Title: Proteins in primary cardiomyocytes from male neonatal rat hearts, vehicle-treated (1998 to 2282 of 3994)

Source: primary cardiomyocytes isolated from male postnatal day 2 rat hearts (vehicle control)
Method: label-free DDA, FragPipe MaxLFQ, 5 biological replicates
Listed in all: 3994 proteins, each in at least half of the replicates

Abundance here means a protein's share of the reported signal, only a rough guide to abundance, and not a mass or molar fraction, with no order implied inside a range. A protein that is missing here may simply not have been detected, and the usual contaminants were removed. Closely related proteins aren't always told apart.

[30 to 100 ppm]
Gene,Accession
Acly,A6HJ38
Acot9,Q5U2X8
Acsf3,A6IZU1
Adgrl2,A6HWG0
Agk,A6IEW6
Ahcyl1,B5DFN2
Akt1s1,A6JAT3
Ap1m1,A6K9P8
Ap2s1,A6J8C1
Apeh,A6I335
Apoe,A6J8R8
Appl1,A6KMK1
Arhgef7,A6IWN1
Armc6,A0A9K3Y7P0
Arpc1a,A6K1G3
Atp2b4,A6IC90
Bag5,A6KBS7
Bcat1,A0A0G2K7K5
Bcl2l1,A0A0G2JW63
Bin1,A6J2Q7
Blvra,F7EW70
Bnip1,A6HDD6
Bpnt1,A6JGQ7
Brd4,A6K942
Bub3,A0A0G2JU63
C1h19orf33,A6J9Q2
C5h1orf50,A6JZL9
Cab39,A6JWF3
Cbfb,A6IYM1
Ccdc167,A6JJW0
Ccdc51,A6I3B5
Ccl2,A6HHD2
Ccn1,Q66HT5
Cd82,A0A8I5ZZR7
Cdc34,A6K8Y9
Celf1,A6HN95
Cep170,A6JGC5
Cggbp1,A6K4W2
Chd4,A6ILR3
Chmp6,A6HL97
Chp1,A6HPF8
Clptm1,F7E127
Cog2,A6KJ08
Col1a2,A6K2C0
Colgalt1,F6T463
Cops5,Q4KM69
Cops6,A6KSS5
Cops7b,A6JWJ3
Coro1b,A6HYU3
Cpne3,A6IIC6
Cpox,A6IQL3
Cpt1a,A6HYK3
Creb1,A6IPH8
Cst3,A6K7D9
Ctps1,B1WC02
Cyrib,A6HRP7
Ddc,A6KJB5
Ddx21,A6K457
Ddx39a,A6IYD0
Dhfr,B0BMV8
Dlgap4,A6KIB5
Dnajb1,B0K030
Dnajb12,A6K3V6
Dnajb2,A6JW06
Dnajc2,A6K5A5
Dnajc9,A8QIC3
Dncli2,A6JXV8
Dpy30,A6H9Y8
Dr1,A6KPG5
Dst_predicted,A6IN98
Dtna,A6J2I4
Dut,A6HPW5
Eif3m,A6HNV6
Eif4a3,Q3B8Q2
Eif4g3,A6ITF4
Emc1,A6ITM1
Enpp1,A6JUK6
Enpp4,A6JJ18
Enpp5,A6JJ21
Entpd1,A6JH62
Filip1l,A6IQM5
Fkbp7,A6HMI1
Fstl1,A6IR86
Galt,A6IIX1
Gata4,A6K6F9
Gatd1,A6HXV9
Git1,A6HGY0
Golgb1,A6IRA0
Gosr1,A6HGW3
Gps1,A6HLJ9
Gstm5,A6HUV7
Gtf2e1,A6IR94
Gypc,Q6XFR6
Habp4,A1L1K8
Hcfc1,A6KRT1
Hddc2,A6JUR8
Hmbs,A6J3X2
Hmgn1,A6KPS4
Homer3,A6KA67
Hscb,A6J288
Htatsf1,A6KSQ2
Igfbp7,A6JCU7
Impa1,A6IH41
Isca1,A6KAG8
Itga6,A6HM56
Itgb2,A0A9K3Y824
Klhl41,A6HM09
Lactb2,A6JFD0
Lamb3,A6JH29
Lamtor3,A6HW13
Lclat1,A6HA05
LOC314251,A6HCB4
Lsm1,A6IW03
Ltv1,A6JP55
Lxn,A6J5L5
Lyar,A6IJU1
Man2b1,Q6P762
Mcee,A6JBL4
Mcrip1,B0BN72
Mff,A6JWA5
Mia2,A6HBR5
Minpp1,A6I107
Mmut,A6JJ55
Mpp7,A6KPM5
Mrpl13,F7FDQ1
Mrpl28,A6HD89
Mrpl57,A0A8I6AJG2
Mrps14,A0A8I6AAC9
Mrps15,A6IS84
Mrps25,A6IBC2
Mrps34,A6HCY4
Msi2,A6HHY1
Myo18a,A6HGZ1
Naxd,A6IWP6
Nck1,A0A9K3Y859
Ndrg4,A6JXZ5
Ndufaf2,A6I5J8
Ndufaf3,A6I367
Ndufaf7,A6H9U5
Neu1,A0A9K3Y7Q5
Nherf1,A6HKK8
Nherf2,A6HCU6
Nhlrc3,A6JV96
Niban1,A6ICS8
Nol3,A6IYN0
Nrdc,A6JYX3
Nsf,A6HJT3
Nt5c3a,A6K120
Nubp1,A6K4K2
Nubp2,A6HCY0
Nup210,A6IB90
Nup43,A6JP15
Nup93,A6JY69
Nup98,P49793
Ogfr,A6KM90
Ogt,A6IQC5
Osbp,A6I0C1
Ostc,B0K025
Oxsr1,A6I3V9
Paf1,A6J9I9
Pafah1b3,A6J951
Parp1,A6JGH1
Parp3,A0A8I5ZLL0
Pcbd1,A6K3Y5
Pcm1,A6JPT8
Pcoln3_predicted,A6IZW2
Pcp4,F7F9D7
Pcp4l1,B1WC83
Pcyox1,A6IAW5
Pdlim7,A6KAR4
Pef1,A6ISN1
Pfkl,A6JK50
Pgp,D3ZDK7
Pkig,A6JX43
Plaa,A6JRG3
Pld3,A6J9D6
Plgrkt,D4ACN8
Plin2,A6J875
Plod3,A6J056
Polb,A6IW62
Pole3,A6J7V8
Polr1c,F7F2K8
Ppil1,A6JJU2
Ppil3,A6IP66
Ppp6r1,A6KNM6
Prkab1,A6J1R4
Prpsap2,A6HF87
Ptrhd1,A6HAH5
Pum1,A6ISP6
Rab21,A6IGK5
Rabep2,A6I954
Rabif,B1WBM2
Rad23a,A6IY71
Rbm10,A6JZT5
Rbm17,A6JLS1
rCG_21906,A6J1T2
rCG_22781,A6JYD1
rCG_30766,A6ISL4
rCG_38031,A6IV36
rCG_38907,A6KLA8
rCG_40120,A6I6K6
rCG_40545,A6I839
rCG_44328,A6KDE3
rCG_45026,A6KQQ9
rCG_45759,A6JTF3
rCG_46520,A6IDJ5
rCG_47908,A6HZP1
rCG_49036,A6IGM1
rCG_49649,A6K2L4
rCG_51484,A6IYE5
rCG_51603,A6IZ27
rCG_56075,A6IBK2
rCG_56894,A6JDF6
rCG_59263,A6K7M0
rCG_63477,A6HFV0
RGD1305441,A6I036
RGD1560916_predicted,A6KNC4
RGD1561653_predicted,A6HBH5
RGD1564625_predicted,A6JH75
RGD1564946_predicted,A6JDZ6
RGD1565416_predicted,A6KEX5
Rmdn3,A6HPE1
Rrad,A6JXU5
S100a16,A6J6N9
Sacm1l,A6I4B9
Sbds,A6J0M3
Scrib,A6HS51
Sdcbp,A6JFP0
Sdhd,A6J4E0
Selt,Q5PQZ8
Sf3b1,A6IP03
Sirpa,A6HQ65
Sirt5,A6J749
Slc12a4,A6IYV0
Slc1a4,F7F9N4
Slc20a2,A6IW69
Slc25a1,A6JSJ3
Smap1,A6JJB0
Smdt1,A6HT67
Smndc1,A6JHV2
Smyd1,A6IA67
Snta1,A6KHY5
Snx18,A6I5R6
Spag7,A6HG90
Spr,B2RYK3
Srp19,A0A8I6AFH8
Srsf11,A6HWT5
Ssrp1,A6HMS9
Strn,A6H9V7
Stt3b,A0A9K3Y857
Sulf2,F7F080
Sumf2,A6J0P7
Sun2,A6HST7
Suox,A6KSG5
Surf1,A6JTJ1
Surf4,A6JTJ4
Tbcc,M0R7S2
Tes,A6IE14
Tex264,A6I2U9
Timm17b,A6KP64
Timm23-ps8,A0A8I6AW24
Tmed1,A6JNS6
Tmem126a,A6I639
Tmem30a,A6I1M4
Tmem38a,A6K9N3
Trir,A6IY38
Tsc22d2,A6JVI5
Tsc22d4,Q3B8N7
Ttc1,F7ER79
Tubb2b,A6J7G5
Txndc15,A6KAP9
Ube2a,A6JMG4
Ube2b,A6HE84
Ubl7,Q6AY24
Ufd1,Q9ES53
Umps,A0A8I6A354
Uqcc4,A6HD03
Usp10,A6IZL2
Vta1,A6JP73
Vwa5al1,A6J3M6
Yipf4,A6H9Y0
Ythdf2,B2GUU1
Zfp207,A6HHB3
Zfp330,A6IYG0
Znrf2,A6K0V9